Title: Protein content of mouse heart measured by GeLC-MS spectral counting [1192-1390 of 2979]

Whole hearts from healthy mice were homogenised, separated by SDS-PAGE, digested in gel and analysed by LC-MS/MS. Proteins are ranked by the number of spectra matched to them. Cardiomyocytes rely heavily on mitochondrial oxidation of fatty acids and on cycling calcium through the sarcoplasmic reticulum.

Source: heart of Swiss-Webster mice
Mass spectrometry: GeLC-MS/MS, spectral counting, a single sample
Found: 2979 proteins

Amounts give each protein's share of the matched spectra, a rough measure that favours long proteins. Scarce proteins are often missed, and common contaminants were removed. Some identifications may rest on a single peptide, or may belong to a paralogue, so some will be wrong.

Prei4 (Putative glycerophosphodiester phosphodiesterase 5) [IPI00223864] [0.017%]
Hmgb2 (High mobility group protein B2) [P30681] [0.017%]
Rac1 (Ras-related C3 botulinum toxin substrate 1) [P63001] [0.017%]
Ubr2 (E3 ubiquitin-protein ligase UBR2) [Q6WKZ8] [0.017%]
Arpc4 (Actin-related protein 2/3 complex subunit 4) [P59999] [0.017%]
Ddx3y (ATP-dependent RNA helicase DDX3Y) [Q62095] [0.017%]
Lactb2 (Endoribonuclease LACTB2) [Q99KR3] [0.016%]
Myo1c (Unconventional myosin-Ic) [Q9WTI7] [0.016%]
Rab12 (Ras-related protein Rab-12) [P35283] [0.016%]
Cmpk1 (UMP-CMP kinase) [Q9DBP5] [0.016%]
Mrpl3 (Large ribosomal subunit protein uL3m) [Q99N95] [0.016%]
Zadh2 (Zinc-binding alcohol dehydrogenase domain-containing protein 2) [IPI00221569] [0.016%]
A230051G13Rik (Putative transferase C1orf69 homolog, mitochondrial) [IPI00228106] [0.016%]
Aqp1 (Aquaporin-1) [Q02013] [0.016%]
Gm10132 (60S ribosomal protein L23a) [IPI00461456] [0.016%]
Rps2 (Small ribosomal subunit protein uS5) [P25444] [0.016%]
1810026J23Rik (Uncharacterized protein C19orf52 homolog) [IPI00266836] [0.016%]
Dmxl1 (DmX-like protein 1) [Q6PNC0] [0.016%]
Mrps9 (Small ribosomal subunit protein uS9m) [Q9D7N3] [0.016%]
Csrp1 (Cysteine and glycine-rich protein 1) [P97315] [0.016%]
Cope (Coatomer subunit epsilon) [O89079] [0.016%]
Mgea5 (Bifunctional protein NCOAT) [IPI00406624] [0.016%]
Cops4 (COP9 signalosome complex subunit 4) [O88544] [0.016%]
Nln (Neurolysin, mitochondrial) [Q91YP2] [0.016%]
Nap1l4 (Nucleosome assembly protein 1-like 4) [Q78ZA7] [0.016%]
Lims1 (LIM and senescent cell antigen-like-containing domain protein 1) [Q99JW4] [0.016%]
Saps1 (Serine/threonine-protein phosphatase 6 regulatory subunit 1) [IPI00380742] [0.016%]
Sirt3 (NAD-dependent protein deacetylase sirtuin-3) [Q8R104] [0.016%]
Syncrip (Heterogeneous nuclear ribonucleoprotein Q) [Q7TMK9] [0.016%]
Ppp2r4 (Serine/threonine-protein phosphatase 2A regulatory subunit B') [IPI00118723] [0.016%]
Psma8 (Proteasome subunit alpha type-8) [Q9CWH6] [0.016%]
Xpo5 (Exportin-5) [Q924C1] [0.016%]
Gpt (Alanine aminotransferase 1) [Q8QZR5] [0.016%]
Ptpn23 (Tyrosine-protein phosphatase non-receptor type 23) [Q6PB44] [0.016%]
Col14a1 (Collagen alpha-1(XIV) chain) [Q80X19] [0.016%]
Sgta (Small glutamine-rich tetratricopeptide repeat-containing protein alpha) [Q8BJU0] [0.016%]
Rdh14 (Retinol dehydrogenase 14) [Q9ERI6] [0.016%]
Set (Protein SET) [Q9EQU5] [0.016%]
Rps19 (Small ribosomal subunit protein eS19) [Q9CZX8] [0.016%]
Gstp2 (Glutathione S-transferase P 2) [P46425] [0.016%]
Ghitm (Growth hormone-inducible transmembrane protein) [Q91VC9] [0.016%]
Farsb (Phenylalanine--tRNA ligase beta subunit) [Q9WUA2] [0.016%]
Rhot2 (Mitochondrial Rho GTPase 2) [Q8JZN7] [0.016%]
Cd163 (Scavenger receptor cysteine-rich type 1 protein M130) [Q2VLH6] [0.016%]
Mmrn2 (Multimerin-2) [A6H6E2] [0.016%]
2310001A20Rik (Adipocyte plasma membrane-associated protein) [IPI00221998] [0.016%]
Calm1 (Calmodulin-1) [P0DP26] [0.016%]
Mapk1 (Mitogen-activated protein kinase 1) [P63085] [0.016%]
Tnxb (Tenascin X) [IPI00130794] [0.016%]
Rpl18 (Large ribosomal subunit protein eL18) [P35980] [0.016%]
Nhlrc2 (NHL repeat-containing protein 2) [Q8BZW8] [0.016%]
Dhx15 (ATP-dependent RNA helicase DHX15) [O35286] [0.016%]
Hnrnpa3 (Heterogeneous nuclear ribonucleoprotein A3) [Q8BG05] [0.016%]
Mrpl45 (Large ribosomal subunit protein mL45) [Q9D0Q7] [0.016%]
Pmpcb (Mitochondrial-processing peptidase subunit beta) [Q9CXT8] [0.016%]
Gstm7 (Glutathione S-transferase Mu 7) [Q80W21] [0.016%]
Ndufb2 (NADH dehydrogenase [ubiquinone] 1 beta subcomplex subunit 2, mitochondrial) [Q9CPU2] [0.016%]
Rasa1 (RAS p21 protein activator 1) [IPI00130621] [0.016%]
Afm (Afamin) [O89020] [0.016%]
Srprb (Signal recognition particle receptor subunit beta) [P47758] [0.016%]
Fah (Fumarylacetoacetase) [P35505] [0.016%]
Bpgm (Bisphosphoglycerate mutase) [P15327] [0.016%]
Gnas (Guanine nucleotide-binding protein G(s) subunit alpha isoforms short) [IPI00119853] [0.016%]
Sgcg (Gamma-sarcoglycan) [P82348] [0.016%]
Grb2 (Growth factor receptor-bound protein 2) [Q60631] [0.016%]
Ctnnd1 (Catenin delta-1) [P30999] [0.016%]
Mtx1 (Metaxin-1) [P47802] [0.016%]
Daam1 (Disheveled-associated activator of morphogenesis 1) [Q8BPM0] [0.016%]
Bat2d (BAT2 domain containing 1) [IPI00330171] [0.016%]
Arcn1 (Coatomer subunit delta) [Q5XJY5] [0.016%]
Iigp1 (Interferon-inducible GTPase 1) [Q9QZ85] [0.016%]
Yars (Tyrosyl-tRNA synthetase) [IPI00314153] [0.016%]
Mrpl28 (Large ribosomal subunit protein bL28m) [Q9D1B9] [0.016%]
Lmcd1 (LIM and cysteine-rich domains protein 1) [Q8VEE1] [0.016%]
4930402E16Rik (Pyruvate dehydrogenase phosphatase regulatory subunit, mitochondrial) [IPI00453792] [0.016%]
Tbcd (Tubulin-specific chaperone D) [Q8BYA0] [0.015%]
Sgcb (Beta-sarcoglycan) [P82349] [0.015%]
Serpina1b (Alpha-1-antitrypsin 1-2) [P22599] [0.015%]
Gm3531 (Transcription factor BTF3) [IPI00131186] [0.015%]
Ccbl1 (Kynurenine--oxoglutarate transaminase 1) [IPI00331111] [0.015%]
Arl6ip5 (PRA1 family protein 3) [Q8R5J9] [0.015%]
Akap2 (A kinase (PRKA) anchor protein 2 isoform 2) [IPI00336504] [0.015%]
Ak3l1 (Adenylate kinase isoenzyme 4, mitochondrial) [IPI00125035] [0.015%]
Skp1a (S-phase kinase-associated protein 1) [IPI00331163] [0.015%]
Bgn (Biglycan) [P28653] [0.015%]
Rpl17 (Large ribosomal subunit protein uL22) [Q9CPR4] [0.015%]
Nisch (Nischarin) [Q80TM9] [0.015%]
Agps (Alkyldihydroxyacetonephosphate synthase, peroxisomal) [Q8C0I1] [0.015%]
Aars2 (Alanine--tRNA ligase, mitochondrial) [Q14CH7] [0.015%]
Mrpl13 (Large ribosomal subunit protein uL13m) [Q9D1P0] [0.015%]
Stk39 (STE20/SPS1-related proline-alanine-rich protein kinase) [Q9Z1W9] [0.015%]
2810405K02Rik (Uncharacterized protein C1orf93 homolog) [IPI00119094] [0.015%]
Serpinb6b (Serine (Or cysteine) peptidase inhibitor, clade B, member 6b, isoform CRA_a) [IPI00116247] [0.015%]
Cryz (Quinone oxidoreductase) [P47199] [0.015%]
Ppid (Peptidyl-prolyl cis-trans isomerase D) [Q9CR16] [0.015%]
Rras (Ras-related protein R-Ras) [P10833] [0.015%]
Mypn (Myopalladin) [Q5DTJ9] [0.015%]
Rpl23 (Large ribosomal subunit protein uL14) [P62830] [0.015%]
Cops3 (COP9 signalosome complex subunit 3) [O88543] [0.015%]
Nploc4 (Nuclear protein localization protein 4 homolog) [P60670] [0.015%]
Fn3k (Fructosamine-3-kinase) [Q9ER35] [0.015%]
Pm20d2 (Xaa-Arg dipeptidase) [A3KG59] [0.015%]
Glrx (Glutaredoxin-1) [Q9QUH0] [0.015%]
Ltbp4 (Latent-transforming growth factor beta-binding protein 4) [Q8K4G1] [0.015%]
Gpx4 (Phospholipid hydroperoxide glutathione peroxidase GPX4) [O70325] [0.015%]
Nucb1 (Nucleobindin-1) [Q02819] [0.015%]
Uchl3 (Ubiquitin carboxyl-terminal hydrolase isozyme L3) [Q9JKB1] [0.015%]
Mrps34 (Small ribosomal subunit protein mS34) [Q9JIK9] [0.015%]
Htra2 (Serine protease HTRA2, mitochondrial) [Q9JIY5] [0.015%]
Stab1 (Stabilin-1) [Q8R4Y4] [0.015%]
Actr1a (Alpha-centractin) [P61164] [0.015%]
Gspt1 (Eukaryotic peptide chain release factor GTP-binding subunit ERF3A) [Q8R050] [0.015%]
Hagh (Hydroxyacylglutathione hydrolase, mitochondrial) [Q99KB8] [0.015%]
Rpl4 (Large ribosomal subunit protein uL4) [Q9D8E6] [0.015%]
Eif3h (Eukaryotic translation initiation factor 3 subunit H) [Q91WK2] [0.015%]
Acbd3 (Golgi resident protein GCP60) [Q8BMP6] [0.015%]
Vtn (Vitronectin) [P29788] [0.015%]
Memo1 (Protein MEMO1) [Q91VH6] [0.015%]
Hebp1 (Heme-binding protein 1) [Q9R257] [0.015%]
Blmh (Bleomycin hydrolase) [Q8R016] [0.015%]
Rasip1 (Ras-interacting protein 1) [Q3U0S6] [0.015%]
Zzef1 (Zinc finger ZZ-type and EF-hand domain-containing protein 1) [Q5SSH7] [0.015%]
Rhog (Rho-related GTP-binding protein RhoG) [P84096] [0.015%]
Maob (Amine oxidase [flavin-containing] B) [Q8BW75] [0.015%]
Gm5457 (hypothetical protein) [IPI00121419] [0.015%]
Capzb (F-actin-capping protein subunit beta) [P47757] [0.015%]
Cab39 (Calcium-binding protein 39) [Q06138] [0.015%]
Kif1b (Kinesin-like protein KIF1B) [Q60575] [0.015%]
Pcna (Proliferating cell nuclear antigen) [P17918] [0.015%]
AU042671 (hypothetical protein LOC269700 isoform 1) [IPI00762814] [0.015%]
Mff (Mitochondrial fission factor) [Q6PCP5] [0.015%]
Pln (Phospholamban) [P61014] [0.013%]
Gm10698 (Transmembrane emp24 domain-containing protein 2) [IPI00127983] [0.013%]
Ndufaf2 (NADH dehydrogenase [ubiquinone] 1 alpha subcomplex assembly factor 2) [Q59J78] [0.013%]
Eftud2 (116 kDa U5 small nuclear ribonucleoprotein component) [O08810] [0.013%]
Strap (Serine-threonine kinase receptor-associated protein) [Q9Z1Z2] [0.013%]
Acot9 (Acyl-coenzyme A thioesterase 9, mitochondrial) [Q9R0X4] [0.013%]
Crkl (Crk-like protein) [P47941] [0.013%]
Tars2 (Threonine--tRNA ligase, mitochondrial) [Q3UQ84] [0.013%]
Vldlr (Very low-density lipoprotein receptor) [P98156] [0.013%]
C030006K11Rik (UPF0598 protein C8orf82 homolog) [IPI00124067] [0.013%]
LOC100046344 (Nucleoside diphosphate kinase A) [IPI00131459] [0.013%]
Ap1g1 (AP-1 complex subunit gamma-1) [P22892] [0.013%]
Ndufaf4 (NADH dehydrogenase [ubiquinone] 1 alpha subcomplex assembly factor 4) [Q9D1H6] [0.013%]
Nfu1 (NFU1 iron-sulfur cluster scaffold homolog, mitochondrial) [Q9QZ23] [0.013%]
Pkn2 (Serine/threonine-protein kinase N2) [Q8BWW9] [0.013%]
Uqcrh (Cytochrome b-c1 complex subunit 6, mitochondrial) [P99028] [0.013%]
Agk (Acylglycerol kinase, mitochondrial) [Q9ESW4] [0.013%]
Ube2v1 (Ubiquitin-conjugating enzyme E2 variant 1) [Q9CZY3] [0.013%]
Cbr2 (Carbonyl reductase [NADPH] 2) [P08074] [0.013%]
Psmd8 (26S proteasome non-ATPase regulatory subunit 8) [Q9CX56] [0.013%]
Coro7 (Coronin-7) [Q9D2V7] [0.013%]
Pa2g4 (Proliferation-associated protein 2G4) [P50580] [0.013%]
Ppp1cb (Serine/threonine-protein phosphatase PP1-beta catalytic subunit) [P62141] [0.013%]
Prpf8 (Pre-mRNA-processing-splicing factor 8) [Q99PV0] [0.013%]
B230120H23Rik (Mitogen-activated protein kinase kinase kinase MLT) [IPI00265705] [0.013%]
Nos3 (Nitric oxide synthase 3) [P70313] [0.013%]
Sec24d (SEC24 related gene family, member D) [IPI00284595] [0.013%]
Stk10 (Serine/threonine-protein kinase 10) [O55098] [0.013%]
LOC100039355 (Rps16 protein) [IPI00469918] [0.013%]
Snta1 (Alpha-1-syntrophin) [Q61234] [0.013%]
Anxa11 (Annexin A11) [P97384] [0.013%]
Gsr (Glutathione reductase, mitochondrial) [P47791] [0.013%]
Appl1 (DCC-interacting protein 13-alpha) [Q8K3H0] [0.013%]
Eif2s3x (Eukaryotic translation initiation factor 2 subunit 3, X-linked) [Q9Z0N1] [0.013%]
Phyh (Phytanoyl-CoA dioxygenase, peroxisomal) [O35386] [0.013%]
Clic5 (Chloride intracellular channel protein 5) [Q8BXK9] [0.013%]
Tmed9 (Transmembrane emp24 domain-containing protein 9) [Q99KF1] [0.013%]
Mrpl19 (Large ribosomal subunit protein bL19m) [Q9D338] [0.013%]
Cyb5 (Cytochrome b5) [IPI00230113] [0.013%]
Cops6 (COP9 signalosome complex subunit 6) [O88545] [0.013%]
Chchd6 (MICOS complex subunit Mic25) [Q91VN4] [0.013%]
Plcb4 [IPI00625848] [0.013%]
Uqcc (Ubiquinol-cytochrome c reductase complex chaperone CBP3 homolog) [IPI00109603] [0.013%]
Podxl (Podocalyxin) [Q9R0M4] [0.013%]
Mrpl44 (Large ribosomal subunit protein mL44) [Q9CY73] [0.013%]
Cnn3 (Calponin-3) [Q9DAW9] [0.013%]
Ppp2r5a (Serine/threonine-protein phosphatase 2A 56 kDa regulatory subunit alpha isoform) [Q6PD03] [0.013%]
Adprh (ADP-ribosylhydrolase ARH1) [P54923] [0.013%]
Apoh (Beta-2-glycoprotein 1) [Q01339] [0.013%]
Sec13 (Protein SEC13 homolog) [Q9D1M0] [0.013%]
Parvb (Beta-parvin) [Q9ES46] [0.013%]
Sar1b (Small COPII coat GTPase SAR1B) [Q9CQC9] [0.013%]
Mrpl22 (Large ribosomal subunit protein uL22m) [Q8BU88] [0.013%]
4930455C21Rik (Transmembrane protein C3orf1 homolog) [IPI00225747] [0.013%]
Flad1 (FAD synthase) [Q8R123] [0.013%]
Mipep (Mitochondrial intermediate peptidase) [A6H611] [0.013%]
Adh1 (Alcohol dehydrogenase 1) [P00329] [0.013%]
Ikbkap (Elongator complex protein 1) [IPI00380780] [0.013%]
Acp1 (Low molecular weight phosphotyrosine protein phosphatase) [Q9D358] [0.013%]
Vim (Vimentin) [P20152] [0.013%]
Eng (Endoglin) [Q63961] [0.013%]
Enpep (Glutamyl aminopeptidase) [P16406] [0.013%]
Actc1 (Actin, alpha cardiac muscle 1) [P68033] [0.013%]
Rps6ka3 (Ribosomal protein S6 kinase alpha-3) [P18654] [0.013%]
Cul2 (Cullin-2) [Q9D4H8] [0.013%]
Arl8a (ADP-ribosylation factor-like protein 8A) [Q8VEH3] [0.013%]
Sec24b (Sec24 related gene family, member B) [IPI00331016] [0.013%]
Psmd9 (26S proteasome non-ATPase regulatory subunit 9) [Q9CR00] [0.012%]